## TAPBP – Tapasin, Homo sapiens (entries 1 to 283 of 851)

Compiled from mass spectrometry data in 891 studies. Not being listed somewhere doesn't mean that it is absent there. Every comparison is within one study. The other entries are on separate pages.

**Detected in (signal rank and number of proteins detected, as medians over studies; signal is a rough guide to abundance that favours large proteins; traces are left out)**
CD4+ CAR-T cells	no. 100 of 5100 (1 study)
decidua	no. 70 of 1900 (1 study)
CD8+ CAR-T cells	no. 140 of 6400 (1 study)
jejunal mucosa	no. 150 of 6400 (1 study)
jejunal enterocytes	no. 150 of 6200 (1 study)
bile duct	no. 140 of 4600 (1 study)
jejunal enteroids	no. 220 of 6700 (1 study)
skin tumor	no. 300 of 6500 (1 study)
THP-1 cells (Homo sapiens with Mycobacterium marinum)	no. 230 of 3100 (1 study)
gastric tumor tissue immune cells	no. 170 of 1600 (1 study)
intestinal organoid monolayers (Homo sapiens with microbial community)	no. 360 of 6300 (1 study)
CD8+ T cells	no. 250 of 2400 (4 studies, 220 to 940)
patient-derived tumoroids	no. 430 of 6600 (1 study)
macrophages	no. 320 of 3600 (2 studies, 130 to 510)
LP-1 cells	no. 500 of 8100 (1 study)
induced regulatory T cells	no. 340 of 3500 (1 study)
monocyte-derived macrophages	no. 390 of 4300 (9 studies, middle half 260 to 420)
CD4+ T cells	no. 470 of 5200 (4 studies, 110 to 830)
rectal cancer	no. 420 of 4000 (1 study)
head and neck squamous cell carcinoma tumor	no. 650 of 9200 (1 study)
bone marrow plasma cells	no. 530 of 4900 (2 studies, 280 to 770)
gastric tumor tissue	no. 290 of 1500 (1 study)
T cells	no. 470 of 3700 (7 studies, 310 to 1700)
NCI-H660 cells	no. 750 of 9500 (1 study)
HEL cells	no. 580 of 5500 (1 study)
LX-2 cells	no. 740 of 7300 (2 studies, 740 to 750)
JHOC-5 cells	no. 720 of 6900 (2 studies, 640 to 810)
OPM-2 cells	no. 800 of 8100 (1 study)
colon goblet cells	no. 740 of 6800 (1 study)
NCI-H23 cells	no. 670 of 5400 (2 studies, 390 to 950)
activated CD4+ T cells	no. 530 of 3400 (1 study)
circulating osteoprogenitor cells	no. 490 of 2900 (1 study)
limbal epithelial stem cells	no. 590 of 4100 (1 study)
liver metastasis	no. 790 of 7000 (1 study)
RPMI-8226 cells	no. 660 of 4900 (3 studies, 270 to 1900)
glioma stem cells	no. 810 of 7000 (3 studies, 800 to 5800)
AGS cells	no. 730 of 5300 (3 studies, 640 to 4000)
melanoma tumor	no. 530 of 2700 (1 study)
monocyte-derived mature dendritic cells	no. 650 of 3900 (1 study)
SeAx cells	no. 620 of 3500 (1 study)
OVSAHO cells	no. 740 of 5000 (1 study)
lung adenocarcinoma cells	no. 900 of 7100 (2 studies, 700 to 1100)
naive T cells	no. 780 of 5400 (1 study)
regulatory T cells	no. 600 of 3100 (1 study)
naive B cells	no. 620 of 3300 (2 studies, 620 to 630)
monocyte-derived mature dendritic cells (Homo sapiens with Human alphaherpesvirus 2)	no. 680 of 3900 (1 study)
gastric tumor stroma	no. 440 of 1500 (1 study)
epidermal keratinocytes	no. 660 of 3400 (2 studies, 460 to 860)
SCC-25 cells	no. 660 of 3300 (1 study)
myotubes	no. 800 of 4800 (1 study)
DKFZ-BT66 cells	no. 890 of 5700 (1 study)
lymphoma cell lines	no. 1100 of 9100 (1 study)
conventional CD4+ T cells	no. 660 of 3000 (1 study)
blood outgrowth endothelial cells	no. 1100 of 8300 (1 study)
AML blasts	no. 950 of 5800 (2 studies, 630 to 1300)
memory T cells	no. 930 of 5500 (1 study)
distal colon	no. 500 of 1600 (1 study)
ovarian tumor	no. 1100 of 7300 (3 studies, 480 to 1800)
stratum corneum	no. 770 of 3500 (1 study)
chronic lymphocytic leukemia cells	no. 800 of 3800 (3 studies, 180 to 950)
THP-1 macrophages	no. 910 of 4800 (8 studies, middle half 770 to 1600)
red blood cells	no. 310 of 550 (1 study)
kidney endothelial cells	no. 1200 of 8500 (1 study)
liver endothelial cells	no. 1200 of 8400 (1 study)
colorectal adenoma	no. 960 of 5200 (2 studies, 590 to 1300)
MCF7-TR cells	no. 750 of 3100 (1 study)
thoracic aorta	no. 1100 of 6800 (1 study)
pericytes	no. 1100 of 6500 (1 study)
proximal colon	no. 530 of 1600 (1 study)
monocyte-derived mature dendritic cells (Homo sapiens with Human alphaherpesvirus 1)	no. 850 of 3900 (1 study)
THP-1 cells	no. 920 of 4600 (18 studies, middle half 630 to 1500)
BT40 cells	no. 930 of 4600 (1 study)
olfactory mucosa	no. 790 of 3300 (1 study)
H441 cells	no. 1200 of 7600 (3 studies, 800 to 2100)
tumor-associated macrophages	no. 950 of 4700 (2 studies, 540 to 1400)
monocytes (Homo sapiens with Zika virus)	no. 740 of 2800 (1 study)
mature monocyte-derived dendritic cells	no. 860 of 3800 (1 study)
CaOV3 cells	no. 990 of 5000 (1 study)
SU.86.86 cells	no. 1300 of 7900 (1 study)
mature monocyte-derived dendritic cells (Homo sapiens with human herpesvirus 1)	no. 870 of 3800 (1 study)
thymus	no. 790 of 3100 (1 study)
EBC-1 cells	no. 1200 of 7100 (1 study)
B cells	no. 780 of 2900 (3 studies, 530 to 4000)
transplanted colon organoids	no. 1000 of 4700 (1 study)
peripheral blood AML blasts	no. 1100 of 5500 (1 study)
CD3+ T cells	no. 810 of 3100 (1 study)
MM.1S cells	no. 1100 of 5600 (8 studies, middle half 1000 to 2200)
primary hepatocytes	no. 1000 of 4900 (3 studies, 1000 to 1600)
terminal ileum	no. 570 of 1500 (1 study)
SD-1 cells	no. 1100 of 5700 (1 study)
NCI-H2030 cells	no. 1100 of 5600 (2 studies, 960 to 1200)
cultured cancer cells	no. 1400 of 8300 (1 study)
oral squamous cell carcinoma	no. 1000 of 4600 (1 study)
iPSC-derived macrophages	no. 1100 of 5300 (3 studies, 980 to 1200)
thyroid gland	no. 950 of 4000 (3 studies, 600 to 2000)
liver sinusoidal endothelial cells	no. 1200 of 6800 (1 study)
CD4+CCR6+ T cells	no. 1100 of 5000 (1 study)
bone marrow	no. 940 of 3800 (2 studies, 890 to 990)
blood neutrophils	no. 950 of 3900 (8 studies, middle half 700 to 1000)
MDA-MB-415 cells	no. 970 of 4000 (1 study)
lung tumor	no. 1100 of 4700 (5 studies, 520 to 1600)
EGI-1 cells	no. 1200 of 5800 (1 study)
hepatic stellate cells	no. 1200 of 6400 (1 study)
OSU-CLL cells	no. 450 of 840 (1 study)
lung endothelial cells	no. 1400 of 8500 (1 study)
H226 cells	no. 880 of 3100 (1 study)
platelets	no. 870 of 3100 (5 studies, 710 to 1400)
HFF-1 cells (Homo sapiens with Human betaherpesvirus 5)	no. 1100 of 5100 (1 study)
pericytes (Homo sapiens with Severe acute respiratory syndrome coronavirus 2)	no. 1300 of 6500 (1 study)
N/TERT-1 keratinocytes	no. 1300 of 6900 (1 study)
pericytes (Homo sapiens with Human immunodeficiency virus 1 with Severe acute respiratory syndrome coronavirus 2)	no. 1300 of 6500 (1 study)
astrocytes (Homo sapiens with Severe acute respiratory syndrome coronavirus 2)	no. 1200 of 5600 (1 study)
SET-2 cells	no. 1200 of 5900 (1 study)
astrocytes (Homo sapiens with Human immunodeficiency virus 1 with Severe acute respiratory syndrome coronavirus 2)	no. 1200 of 5600 (1 study)
endothelial colony forming cells	no. 1500 of 8300 (1 study)
vertebra	no. 1200 of 5700 (1 study)
tumor	no. 1300 of 6200 (1 study)
SNU-387 cells	no. 1300 of 6300 (2 studies, 710 to 1900)
T2 cells	no. 1100 of 4700 (1 study)
breast tumor	no. 1000 of 3700 (8 studies, middle half 820 to 2200)
esophagus	no. 1100 of 4600 (4 studies, 490 to 2500)
brain endothelial cells	no. 1500 of 8500 (1 study)
blood	no. 970 of 3400 (1 study)
PNT1A cells	no. 1200 of 5300 (1 study)
sputum	no. 850 of 2600 (1 study)
umbilical cord blood	no. 780 of 2200 (1 study)
cytotrophoblast progenitor cells	no. 910 of 2900 (1 study)
KG-1 cells	no. 1300 of 6000 (1 study)
skin	no. 1200 of 4700 (5 studies, 490 to 1900)
H4 cells	no. 1200 of 5100 (1 study)
NCI-H292 cells	no. 1300 of 6000 (1 study)
MEG-01 cells	no. 1500 of 7300 (2 studies, 740 to 2200)
Burkitt lymphoma tumor	no. 1200 of 4900 (1 study)
MKN45 cells	no. 860 of 2400 (1 study)
AML cells	no. 1300 of 5800 (4 studies, 650 to 2100)
cardiac fibroblasts	no. 1100 of 3900 (1 study)
gingival epithelial cells	no. 590 of 1100 (1 study)
oral squamous cell carcinoma tissue	no. 720 of 1700 (1 study)
HGEK-16 gingival keratinocytes (Homo sapiens with Aggregatibacter actinomycetemcomitans)	no. 1000 of 3300 (1 study)
MDA-MB-435 cells	no. 800 of 2000 (1 study)
KURAMOCHI cells	no. 1300 of 5100 (1 study)
cardiac endothelial cells	no. 1600 of 8400 (1 study)
small intestine epithelium	no. 530 of 890 (1 study)
Mono-Mac-6 cells	no. 1400 of 6000 (1 study)
granulosa cells	no. 1100 of 4000 (4 studies, 630 to 1200)
pelvis bone marrow	no. 1300 of 5500 (1 study)
pelvis	no. 1300 of 5400 (1 study)
enteroids	no. 1400 of 6300 (1 study)
peripheral blood leukemia cells	no. 1400 of 5600 (3 studies, 1100 to 1500)
valve interstitial cells	no. 1600 of 7600 (1 study)
A431 cells	no. 1600 of 7900 (3 studies, 980 to 1800)
astrocytes	no. 1200 of 4000 (3 studies, 1200 to 1500)
MUTZ-3 cells	no. 1200 of 4200 (1 study)
lung	no. 1200 of 4000 (8 studies, middle half 1000 to 1500)
olfactory bulb	no. 1100 of 3300 (1 study)
SW1463 cells	no. 1700 of 8600 (1 study)
3D bone model	no. 1100 of 3300 (1 study)
mature monocyte-derived dendritic cells (Homo sapiens with human herpesvirus 2)	no. 1200 of 3800 (1 study)
dermal fibroblasts	no. 1400 of 5700 (6 studies, 640 to 2300)
placenta barrier model	no. 1600 of 7000 (1 study)
DU145 cells	no. 1500 of 6200 (2 studies, 620 to 2400)
H1299 cells	no. 1600 of 7300 (3 studies, 1500 to 2000)
iPSC-derived astrocytes	no. 1600 of 6800 (4 studies, 760 to 2100)
melanoma	no. 1700 of 7300 (3 studies, 820 to 2100)
KG-1a cells	no. 1500 of 6000 (1 study)
pancreatic tumor epithelium	no. 1100 of 3200 (1 study)
OKF6/TERT1 cells	no. 1200 of 4100 (1 study)
MM6 cells	no. 1500 of 5900 (1 study)
induced hepatocytes	no. 1500 of 5900 (1 study)
acute myeloid leukemia cells	no. 1300 of 4300 (1 study)
exocrine pancreas parenchyma	no. 1500 of 5900 (1 study)
SK-HEP-1 cells	no. 1200 of 3600 (1 study)
skull	no. 1400 of 5100 (1 study)
MDA-MB-468 cells	no. 1600 of 6700 (3 studies, 1400 to 2200)
ME-1 cells	no. 1500 of 5800 (1 study)
keratinocytes	no. 1300 of 4100 (6 studies, 610 to 2700)
intermediate monocytes	no. 1300 of 4100 (1 study)
EOL-1 cells	no. 1500 of 5900 (1 study)
pancreatic stroma	no. 1500 of 5300 (1 study)
AMO-1 cells	no. 1300 of 3900 (2 studies, 820 to 1700)
SW480 cells	no. 1800 of 7900 (5 studies, 730 to 5000)
tonsil	no. 1200 of 3600 (2 studies, 780 to 1600)
interventricular septum	no. 1500 of 5400 (1 study)
occipital artery	no. 1300 of 4200 (1 study)
pancreas	no. 1600 of 6200 (3 studies, 1300 to 3700)
pancreatic ductal adenocarcinoma cells	no. 770 of 1400 (1 study)
peripheral blood mononuclear cells	no. 1600 of 5900 (5 studies, 480 to 3600)
temporal artery	no. 1300 of 4200 (1 study)
SCaBER cells	no. 1500 of 5400 (1 study)
HCT-15 cells	no. 1600 of 5900 (2 studies, 400 to 2700)
KM12SM cells	no. 1700 of 6700 (1 study)
cultured adipocytes	no. 1600 of 6000 (1 study)
Calu-3 cells	no. 1800 of 7400 (2 studies, 740 to 2800)
HT-29 cells	no. 1900 of 8300 (4 studies, 1600 to 2600)
carotid artery	no. 960 of 2200 (1 study)
Panc-1 cells	no. 1700 of 6600 (5 studies, 850 to 2500)
monocytes	no. 1100 of 2900 (4 studies, 550 to 1500)
Huh7 cells	no. 1800 of 7200 (7 studies, 610 to 5300)
prostate cancer organoids	no. 1800 of 7100 (1 study)
fibroblasts	no. 1700 of 6800 (5 studies, 970 to 4500)
epidermis	no. 1000 of 2400 (2 studies, 950 to 1100)
glioblastoma stem cells	no. 1100 of 2900 (2 studies, 840 to 1400)
NUGC-4 cells	no. 1000 of 2300 (1 study)
MOLM-13 cells	no. 1800 of 7600 (2 studies, 1700 to 1900)
HaCaT cells	no. 1700 of 6200 (4 studies, 870 to 2300)
U-87 MG cells	no. 1800 of 7400 (3 studies, 950 to 3700)
LPS141 cells	no. 1700 of 6600 (1 study)
HMy2.C1R cells	no. 1900 of 7700 (1 study)
SU-DIPGXIII cells	no. 1100 of 2600 (1 study)
synovial membrane	no. 1800 of 7000 (1 study)
92-1 cells	no. 1200 of 2900 (1 study)
pancreatic neuroendocrine neoplasm	no. 1800 of 7000 (1 study)
hTERT-BJ-5ta fibroblasts	no. 1000 of 2300 (1 study)
HGEK-16 gingival keratinocytes (Homo sapiens with Aggregatibacter aphrophilus)	no. 1200 of 3300 (1 study)
HGEK-16 gingival keratinocytes (Homo sapiens with Aggregatibacter aphrophilus with Aggregatibacter actinomycetemcomitans)	no. 1200 of 3300 (1 study)
microglia	no. 1900 of 7200 (1 study)
ovarian carcinoma	no. 1400 of 4400 (1 study)
triple-negative breast cancer cells	no. 1000 of 2300 (1 study)
pancreatic cancer cells	no. 1700 of 6300 (3 studies, 1600 to 2800)
ReN-derived astrocytes	no. 1100 of 2300 (1 study)
bone marrow stromal stem cells	no. 1300 of 3700 (1 study)
MV4-11 cells	no. 1800 of 6300 (6 studies, 1400 to 2900)
C1R cells	no. 1000 of 2200 (1 study)
H1944 cells	no. 1100 of 2700 (1 study)
bone marrow mesenchymal stem cells	no. 1400 of 4000 (1 study)
MNT-1 cells	no. 1700 of 5800 (2 studies, 1000 to 2400)
lung alveoli	no. 920 of 1700 (1 study)
SCC13 cells	no. 1500 of 4400 (1 study)
colon	no. 1500 of 4400 (6 studies, 520 to 1800)
low-grade serous ovarian carcinoma cell lines	no. 1700 of 5500 (1 study)
PL-21 cells	no. 1700 of 5700 (1 study)
pancreatic tumor	no. 1600 of 5100 (4 studies, 1000 to 2400)
SK-MEL-2 cells	no. 1800 of 6600 (1 study)
HSMM-C3 cells	no. 1500 of 4100 (1 study)
tumor pericytes	no. 1700 of 5600 (1 study)
LS174T cells	no. 1800 of 6000 (1 study)
brainstem	no. 1500 of 4000 (1 study)
colorectal tumor	no. 1500 of 4000 (5 studies, 530 to 1900)
kidney	no. 1500 of 4500 (3 studies, 730 to 1700)
intestinal epithelial cell monolayers	no. 1700 of 5500 (1 study)
Capan-2 cells	no. 1600 of 4900 (1 study)
RCC4 cells	no. 1800 of 6300 (1 study)
colon organoids	no. 1700 of 5400 (2 studies, 1400 to 2000)
DKFZ-BT40 cells	no. 1700 of 5600 (1 study)
CD8+ T cell clones	no. 1200 of 2800 (1 study)
KGN cells	no. 1500 of 4100 (3 studies, 980 to 2000)
CFPAC-1 cells	no. 1100 of 2300 (1 study)
OECM-1 cells	no. 1900 of 6700 (1 study)
PEO1 cells	no. 1900 of 6300 (1 study)
Caki-1 cells	no. 1100 of 2200 (1 study)
HUVEC	no. 2000 of 7500 (4 studies, 1500 to 2200)
ileum	no. 1400 of 3500 (1 study)
glioblastoma cells	no. 1400 of 3600 (5 studies, 1100 to 2500)
OE33 cells	no. 1600 of 4600 (2 studies)
DAOY cells	no. 1800 of 5900 (2 studies, 880 to 2800)
CD34+ bone marrow cells	no. 1500 of 4100 (1 study)
gingival fibroblasts (Homo sapiens with Human alphaherpesvirus 1)	no. 1700 of 5200 (1 study)
BeWo b30 cells	no. 1500 of 4000 (1 study)
thrombus	no. 840 of 1200 (1 study)
LS180 cells	no. 2500 of 11000 (1 study)
GAMG cells	no. 2000 of 7000 (2 studies)
skin fibroblasts	no. 1600 of 4300 (6 studies, 950 to 2400)
Ramos cells	no. 1800 of 5500 (4 studies, 520 to 2500)
NB1 cells	no. 2200 of 8300 (2 studies, 2000 to 2500)
mobilized peripheral blood CD34+ cells	no. 2200 of 8300 (1 study)
SUM159PT cells	no. 1800 of 5600 (4 studies, 1200 to 2500)
blood platelets	no. 1100 of 1900 (3 studies, 840 to 2600)
SK-OV-3 cells	no. 1600 of 4400 (4 studies, 1000 to 2300)
aortic endothelial cells	no. 1900 of 6100 (2 studies, 1600 to 2200)
MCF10A cells	no. 2000 of 6300 (7 studies, 930 to 3700)
pancreatic stellate cells	no. 1600 of 4200 (1 study)
RMG-1 cells	no. 1200 of 2500 (1 study)
KYSE-270 cells	no. 2300 of 8300 (1 study)
A2780 cells	no. 1900 of 6100 (2 studies, 840 to 3000)
intracellular in epithelial cells (Pseudomonas aeruginosa with Homo sapiens)	no. 1600 of 4200 (1 study)
subcutaneous adipose tissue	no. 1600 of 3900 (3 studies, 1100 to 3000)
SCC61 cells	no. 1400 of 3300 (1 study)
meibomian gland carcinoma cells	no. 1500 of 3800 (1 study)
C-28/I2 cells	no. 1500 of 3800 (1 study)
HGEK-16 gingival keratinocytes	no. 1400 of 3100 (1 study)
monocyte-derived dendritic cells	no. 1200 of 2100 (1 study)
HUVEC-CS cells	no. 1900 of 5900 (1 study)
exocrine pancreas	no. 2100 of 6700 (1 study)